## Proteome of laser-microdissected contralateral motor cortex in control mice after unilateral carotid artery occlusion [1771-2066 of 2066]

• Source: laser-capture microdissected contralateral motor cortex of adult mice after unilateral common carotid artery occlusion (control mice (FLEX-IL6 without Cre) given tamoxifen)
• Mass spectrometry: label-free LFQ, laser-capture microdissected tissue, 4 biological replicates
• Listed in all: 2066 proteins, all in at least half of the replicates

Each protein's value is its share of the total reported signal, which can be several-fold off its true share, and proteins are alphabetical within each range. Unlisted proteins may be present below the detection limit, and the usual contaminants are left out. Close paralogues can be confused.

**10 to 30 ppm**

| gene | protein name |
| --- | --- |
| Adcy9 | Adenylate cyclase type 9 |
| Cck | Cholecystokinin |
| Chchd2 | Coiled-coil-helix-coiled-coil-helix domain-containing protein 2 |
| Cpsf6 | Cleavage and polyadenylation specificity factor subunit 6 |
| Cyth2 | Cytohesin-2 |
| Eif4g1 | Eukaryotic translation initiation factor 4 gamma 1 |
| FAM120A | Constitutive coactivator of PPAR-gamma-like protein 1 |
| Fhl1 | Four and a half LIM domains protein 1 |
| Grk2 | Beta-adrenergic receptor kinase 1 |
| Hspa12b | Heat shock 70 kDa protein 12B |
| Ipo7 | Importin-7 |
| Lrrc73 | Leucine-rich repeat-containing protein 73 |
| Mcee | Methylmalonyl-CoA epimerase, mitochondrial |
| Mesd | LRP chaperone MESD |
| Metap2 | Methionine aminopeptidase 2 |
| Opalin | Opalin |
| Prkaca | cAMP-dependent protein kinase catalytic subunit alpha |
| Purg | Purine-rich element-binding protein gamma |
| Rimbp2 | RIMS-binding protein 2 |
| Slc25a18 | Mitochondrial glutamate carrier 2 |
| Them4 | Acyl-coenzyme A thioesterase THEM4 |
| Ttc7b | Tetratricopeptide repeat protein 7B |
| Tuba8 | Tubulin alpha-8 chain |
| Vat1l | Synaptic vesicle membrane protein VAT-1 homolog-like |

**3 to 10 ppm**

| gene | name |
| --- | --- |
| Aamdc | Mth938 domain-containing protein |
| Acadsb | Short/branched chain specific acyl-CoA dehydrogenase, mitochondrial |
| Adprh | ADP-ribosylhydrolase ARH1 |
| Adprs | ADP-ribosylhydrolase ARH3 |
| Afdn | Afadin |
| Aimp2 | Aminoacyl tRNA synthase complex-interacting multifunctional protein 2 |
| Aip | AH receptor-interacting protein |
| Ajm1 | Apical junction component 1 homolog |
| Akt1s1 | Proline-rich AKT1 substrate 1 |
| Aldh3a2 | Aldehyde dehydrogenase family 3 member A2 |
| Ankrd17 | Ankyrin repeat domain-containing protein 17 |
| Anxa3 | Annexin A3 |
| Apool | MICOS complex subunit Mic27 |
| Arcn1 | Coatomer subunit delta |
| Arhgap26 | Rho GTPase-activating protein 26 |
| Arhgef9 | Rho guanine nucleotide exchange factor 9 |
| Asah1 | Acid ceramidase |
| Aspa | Aspartoacylase |
| Atad1 | Outer mitochondrial transmembrane helix translocase |
| Atcay | Caytaxin |
| Atosa | Atos homolog protein A |
| Atp6ap1 | V-type proton ATPase subunit S1 |
| Atxn10 | Ataxin-10 |
| Avl9 | Late secretory pathway protein AVL9 homolog |
| Bcl2l13 | Bcl-2-like protein 13 |
| Bola2 | BolA-like protein 2 |
| C1qa | Complement C1q subcomponent subunit A |
| C2cd2l | Phospholipid transfer protein C2CD2L |
| Cbx1 | Chromobox protein homolog 1 |
| Cbx5 | Chromobox protein homolog 5 |
| Ccdc177 | Coiled-coil domain-containing protein 177 |
| Ccdc47 | PAT complex subunit CCDC47 |
| Cd82 | CD82 antigen |
| Cdh13 | Cadherin-13 |
| Cdkl5 | Cyclin-dependent kinase-like 5 |
| Chd5/Chd4 | Chromodomain-helicase-DNA-binding protein 5 |
| Chgb | Secretogranin-1 |
| Chmp2a | Charged multivesicular body protein 2a |
| Clybl | Citramalyl-CoA lyase, mitochondrial |
| Cmas | N-acylneuraminate cytidylyltransferase |
| Coasy | Bifunctional coenzyme A synthase |
| Copb1 | Coatomer subunit beta |
| Copg1 | Coatomer subunit gamma-1 |
| Copz1 | Coatomer subunit zeta-1 |
| Csnk1a1 | Casein kinase I isoform alpha |
| Cstf2 | Cleavage stimulation factor subunit 2 |
| Ctsa | Lysosomal protective protein |
| Cyp46a1 | Cholesterol 24-hydroxylase |
| Dclk2 | Serine/threonine-protein kinase DCLK2 |
| Ddost | Dolichyl-diphosphooligosaccharide--protein glycosyltransferase 48 kDa subunit |
| Decr1 | 2,4-dienoyl-CoA reductase [(3E)-enoyl-CoA-producing], mitochondrial |
| Dennd4a | DENN domain containing 4A |
| Dgkb | Diacylglycerol kinase beta |
| Dgke | Diacylglycerol kinase epsilon |
| Dgki | Diacylglycerol kinase iota |
| Diras1 | GTP-binding protein Di-Ras1 |
| Dnaja4 | DnaJ homolog subfamily A member 4 |
| Dnajb2 | DnaJ homolog subfamily B member 2 |
| Dnajc19 | Mitochondrial import inner membrane translocase subunit TIM14 |
| Dock9 | Dedicator of cytokinesis protein 9 |
| Ech1 | Delta(3,5)-Delta(2,4)-dienoyl-CoA isomerase, mitochondrial |
| Echdc1 | Ethylmalonyl-CoA decarboxylase |
| Eci2/Eci3 | Enoyl-CoA delta isomerase 2 |
| Eef1e1 | Eukaryotic translation elongation factor 1 epsilon-1 |
| Efr3b | Protein EFR3 homolog B |
| Eif3g | Eukaryotic translation initiation factor 3 subunit G |
| Eml2 | Echinoderm microtubule-associated protein-like 2 |
| Enah | Protein enabled homolog |
| Epha4 | Ephrin type-A receptor 4 |
| Ethe1 | Persulfide dioxygenase ETHE1, mitochondrial |
| Exoc8 | Exocyst complex component 8 |
| Fam114a2 | Protein FAM114A2 |
| Fbxo41 | F-box only protein 41 |
| Fgf12 | Fibroblast growth factor 12 |
| Fn3krp | Ketosamine-3-kinase |
| Fnbp1 | Formin-binding protein 1 |
| Gaa | Lysosomal alpha-glucosidase |
| Gcdh | Glutaryl-CoA dehydrogenase, mitochondrial |
| Gclc | Glutamate--cysteine ligase catalytic subunit |
| Ggct | Gamma-glutamylcyclotransferase |
| Ggt7 | Glutathione hydrolase 7 |
| Gmppb | Mannose-1-phosphate guanylyltransferase catalytic subunit beta |
| Gnl1 | Guanine nucleotide-binding protein-like 1 |
| Gpr37l1 | G-protein coupled receptor 37-like 1 |
| Grin2a | Glutamate receptor ionotropic, NMDA 2A |
| Grm2 | Metabotropic glutamate receptor 2 |
| Gss | Glutathione synthetase |
| Hmgn3 | High mobility group nucleosome-binding domain-containing protein 3 |
| Hnrnpf | Heterogeneous nuclear ribonucleoprotein F |
| Hnrnph3 | Heterogeneous nuclear ribonucleoprotein H3 |
| Hnrnpul1 | Heterogeneous nuclear ribonucleoprotein U-like protein 1 |
| Homer2 | Homer protein homolog 2 |
| Hpcal1 | Hippocalcin-like protein 1 |
| Hsd17b11 | Estradiol 17-beta-dehydrogenase 11 |
| Iars1 | Isoleucine--tRNA ligase, cytoplasmic |
| Idi1 | Isopentenyl-diphosphate Delta-isomerase 1 |
| Ilf3 | Interleukin enhancer-binding factor 3 |
| Ipcef1 | Interactor protein for cytohesin exchange factors 1 |
| Ipo9 | Importin-9 |
| Irgq | Immunity-related GTPase family Q protein |
| Isca2 | Iron-sulfur cluster assembly 2 homolog, mitochondrial |
| Isyna1 | Inositol-3-phosphate synthase 1 |
| Kalrn | Kalirin |
| Kcna1 | Potassium voltage-gated channel subfamily A member 1 |
| Kcnma1 | Calcium-activated potassium channel subunit alpha-1 |
| Lactb | Serine beta-lactamase-like protein LACTB, mitochondrial |
| Lamc1 | Laminin subunit gamma-1 |
| Lamp1 | Lysosome-associated membrane glycoprotein 1 |
| Lamtor3 | Ragulator complex protein LAMTOR3 |
| Lcmt1 | Leucine carboxyl methyltransferase 1 |
| Letmd1 | LETM1 domain-containing protein 1 |
| Lingo1 | Leucine-rich repeat and immunoglobulin-like domain-containing nogo receptor-interacting protein 1 |
| Lrrc47 | Leucine-rich repeat-containing protein 47 |
| Lrrc7 | Leucine-rich repeat-containing protein 7 |
| Lsm12 | Protein LSM12 |
| Lsm3 | U6 snRNA-associated Sm-like protein LSm3 |
| Manf | Mesencephalic astrocyte-derived neurotrophic factor |
| Map7d2 | MAP7 domain-containing protein 2 |
| Mars1 | Methionine--tRNA ligase, cytoplasmic |
| Mcts1/Mcts2 | Malignant T-cell-amplified sequence 1 |
| Mecr | Enoyl-[acyl-carrier-protein] reductase, mitochondrial |
| Mien1 | Migration and invasion enhancer 1 |
| Mix23 | Protein MIX23 |
| Mlf2 | Myeloid leukemia factor 2 |
| Mmut | Methylmalonyl-CoA mutase, mitochondrial |
| Mtdh | Protein LYRIC |
| Mtfr1l | Mitochondrial fission regulator 1-like |
| Mtmr1 | Phosphatidylinositol-3-phosphate phosphatase MTMR1 |
| Mtnd4 | NADH-ubiquinone oxidoreductase chain 4 |
| Nampt | Nicotinamide phosphoribosyltransferase |
| Nck2 | Cytoplasmic protein NCK2 |
| Ndel1/Nde1 | Nuclear distribution protein nudE-like 1 |
| Nit2 | Omega-amidase NIT2 |
| Nln | Neurolysin, mitochondrial |
| Nmt2 | Glycylpeptide N-tetradecanoyltransferase 2 |
| Nol3 | Nucleolar protein 3 |
| Nomo1 | BOS complex subunit NOMO1 |
| Nploc4 | Nuclear protein localization protein 4 homolog |
| Nt5c3a | Cytosolic 5'-nucleotidase 3A |
| Nucb1 | Nucleobindin-1 |
| Nudt2 | Bis(5'-nucleosyl)-tetraphosphatase [asymmetrical] |
| Nudt5 | ADP-sugar pyrophosphatase |
| Oga | Protein O-GlcNAcase |
| Osbpl8 | Oxysterol-binding protein-related protein 8 |
| Oxsr1 | Serine/threonine-protein kinase OSR1 |
| Pak3 | Serine/threonine-protein kinase PAK 3 |
| Papss2 | Bifunctional 3'-phosphoadenosine 5'-phosphosulfate synthase 2 |
| Pck2 | Phosphoenolpyruvate carboxykinase [GTP], mitochondrial |
| Pcyt2 | Ethanolamine-phosphate cytidylyltransferase |
| Pdk2 | [Pyruvate dehydrogenase (acetyl-transferring)] kinase isozyme 2, mitochondrial |
| Pef1 | Peflin |
| Pfas | Phosphoribosylformylglycinamidine synthase |
| Pgbd5 | PiggyBac transposable element-derived protein 5 |
| Pitpnc1 | Cytoplasmic phosphatidylinositol transfer protein 1 |
| Plaa | Phospholipase A-2-activating protein |
| Prodh | Proline dehydrogenase 1, mitochondrial |
| Prrt3 | Proline-rich transmembrane protein 3 |
| Prune1 | Exopolyphosphatase PRUNE1 |
| Pten | Phosphatidylinositol 3,4,5-trisphosphate 3-phosphatase and dual-specificity protein phosphatase PTEN |
| Ptgr2 | Prostaglandin reductase 2 |
| Ptpn23 | Tyrosine-protein phosphatase non-receptor type 23 |
| Ptprd | Receptor-type tyrosine-protein phosphatase delta |
| Ptrh2 | Peptidyl-tRNA hydrolase 2, mitochondrial |
| Rab15 | Ras-related protein Rab-15 |
| Rab3gap2 | Rab3 GTPase-activating protein non-catalytic subunit |
| Rab8a | Ras-related protein Rab-8A |
| Rab8b | Ras-related protein Rab-8B |
| Rabep1 | Rab GTPase-binding effector protein 1 |
| Rabggta | Geranylgeranyl transferase type-2 subunit alpha |
| Rabl6 | Rab-like protein 6 |
| Ralyl | RNA-binding Raly-like protein |
| Ranbp3 | Ran-binding protein 3 |
| Rapgef5 | Rap guanine nucleotide exchange factor 5 |
| Rars1 | Arginine--tRNA ligase, cytoplasmic |
| Rbm39 | RNA-binding protein 39 |
| Rbmx | RNA-binding motif protein, X chromosome |
| Relch | RAB11-binding protein RELCH |
| Rnh1 | Ribonuclease inhibitor |
| S100a6 | Protein S100-A6 |
| Sae1 | SUMO-activating enzyme subunit 1 |
| Sdhc | Succinate dehydrogenase cytochrome b560 subunit, mitochondrial |
| Sec23a | Protein transport protein Sec23A |
| Sec24b | SEC24 homolog B, COPII coat complex component |
| Sec24c | SEC24 homolog C, COPII coat complex component |
| Sf3a1 | Splicing factor 3A subunit 1 |
| Sf3b1 | Splicing factor 3B subunit 1 |
| Shroom2 | Protein Shroom2 |
| Sik3 | Serine/threonine-protein kinase SIK3 |
| Sipa1l1 | Signal-induced proliferation-associated 1-like protein 1 |
| Slc27a1 | Long-chain fatty acid transport protein 1 |
| Slirp | SRA stem-loop-interacting RNA-binding protein, mitochondrial |
| Smap2 | Stromal membrane-associated protein 2 |
| Smarcc2 | SWI/SNF complex subunit SMARCC2 |
| Snap29 | Synaptosomal-associated protein 29 |
| Snx4 | Sorting nexin-4 |
| Sorbs1 | Sorbin and SH3 domain-containing protein 1 |
| Srp72 | Signal recognition particle subunit SRP72 |
| Stxbp6 | Syntaxin-binding protein 6 |
| Tacc1 | Transforming acidic coiled-coil-containing protein 1 |
| Tars1 | Threonine--tRNA ligase 1, cytoplasmic |
| Tfrc | Transferrin receptor protein 1 |
| Thumpd1 | THUMP domain-containing protein 1 |
| Timm10b | Mitochondrial import inner membrane translocase subunit Tim10 B |
| Tjp2 | Tight junction protein 2 |
| Tmem256 | Transmembrane protein 256 |
| Tmem30a | Cell cycle control protein 50A |
| Tmx3 | Protein disulfide-isomerase TMX3 |
| Tom1 | Target of Myb1 membrane trafficking protein |
| Trap1 | Heat shock protein 75 kDa, mitochondrial |
| Trim3 | Tripartite motif-containing protein 3 |
| Tsc22d3 | TSC22 domain family protein 3 |
| Tsfm | Elongation factor Ts, mitochondrial |
| Tsn | Translin |
| Tubal3 | Tubulin alpha chain-like 3 |
| Tusc2 | Tumor suppressor candidate 2 |
| Txndc12 | Thioredoxin domain-containing protein 12 |
| Txndc5 | Thioredoxin domain-containing protein 5 |
| Uba2 | SUMO-activating enzyme subunit 2 |
| Uba3 | NEDD8-activating enzyme E1 catalytic subunit |
| Ubap2l | Ubiquitin-associated protein 2-like |
| Ufc1 | Ubiquitin-fold modifier-conjugating enzyme 1 |
| Uggt1 | UDP-glucose:glycoprotein glucosyltransferase 1 |
| Urb2 | URB2 ribosome biogenesis 2 homolog (S. cerevisiae) |
| Vgf | Neurosecretory protein VGF |
| Xpnpep1 | Xaa-Pro aminopeptidase 1 |
| Ythdf1 | YTH domain-containing family protein 1 |

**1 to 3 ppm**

| gene name | name |
| --- | --- |
| Acin1 | Apoptotic chromatin condensation inducer in the nucleus |
| Agpat3 | 1-acyl-sn-glycerol-3-phosphate acyltransferase gamma |
| Ak2 | Adenylate kinase 2, mitochondrial |
| Aldh18a1 | Delta-1-pyrroline-5-carboxylate synthase |
| Arf6 | ADP-ribosylation factor 6 |
| Arl15 | ADP-ribosylation factor-like protein 15 |
| Armt1 | Damage-control phosphatase ARMT1 |
| Babam2 | BRISC and BRCA1-A complex member 2 |
| Bclaf1 | Bcl-2-associated transcription factor 1 |
| Bcs1l | Mitochondrial chaperone BCS1 |
| Brox | BRO1 domain-containing protein BROX |
| Cacng2 | Voltage-dependent calcium channel gamma-2 subunit |
| Clasp1 | CLIP-associating protein 1 |
| Crocc | Rootletin |
| Dab2ip | Disabled homolog 2-interacting protein |
| Dek | Protein DEK |
| Elavl3 | ELAV-like protein 3 |
| Etf1 | Eukaryotic peptide chain release factor subunit 1 |
| Exoc2 | Exocyst complex component 2 |
| Fkbp1b | Peptidyl-prolyl cis-trans isomerase FKBP1B |
| Fmnl3/Fmnl2/Fmnl1 | Formin-like protein 3 |
| Grm5 | Metabotropic glutamate receptor 5 |
| Gucy1b1 | Guanylate cyclase soluble subunit beta-1 |
| Iqsec3 | IQ motif and SEC7 domain-containing protein 3 |
| Kif3a | Kinesin-like protein KIF3A |
| Lsm14b | Protein LSM14 homolog B |
| Micu3 | Calcium uptake protein 3, mitochondrial |
| Necab1 | N-terminal EF-hand calcium-binding protein 1 |
| Pitpnm2 | Membrane-associated phosphatidylinositol transfer protein 2 |
| Prr36 | Proline rich 36 |
| Prrc2a/Prrc2b | Protein PRRC2A |
| Qars1 | Glutamine--tRNA ligase |
| Reps2 | RalBP1-associated Eps domain-containing protein 2 |
| Rnf214 | RING finger protein 214 |
| Rpl37 | Large ribosomal subunit protein eL37 |
| Slc25a1 | Tricarboxylate transport protein, mitochondrial |
| Srpk2 | SRSF protein kinase 2 |
| Srrt | Serrate RNA effector molecule homolog |
| Tnpo2 | Transportin-2 |
| Usp15 | Ubiquitin carboxyl-terminal hydrolase 15 |
| Vps53 | Vacuolar protein sorting-associated protein 53 homolog |

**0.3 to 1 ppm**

| symbol | protein name |
| --- | --- |
| Arhgap35 | Rho GTPase-activating protein 35 |
| Lyz2 | Lysozyme C-2 |
| Myl4 | Myosin light chain 4 |
| Syne1 | Nesprin-1 |
| Vip | VIP peptides |